== I79_019750 Peroxiredoxin-5, mitochondrial in Cricetulus griseus ==

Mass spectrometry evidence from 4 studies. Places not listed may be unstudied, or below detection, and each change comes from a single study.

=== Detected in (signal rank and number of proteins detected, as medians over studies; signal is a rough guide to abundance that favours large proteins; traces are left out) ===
* V79 cells  no. 820 of 2200 (1 study)
* CHO cells  no. 800 of 1200 (1 study)

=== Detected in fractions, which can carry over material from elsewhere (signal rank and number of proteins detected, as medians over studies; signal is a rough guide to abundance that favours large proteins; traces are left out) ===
* CHO cells, subcellular fractions pooled  no. 380 of 4600 (1 study)

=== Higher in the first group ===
* day 7 vs day 3 of fed-batch cultivation — CHO-K1 cells from 2 L bioreactor fed-batch cultivations — 1.7-fold (n=3)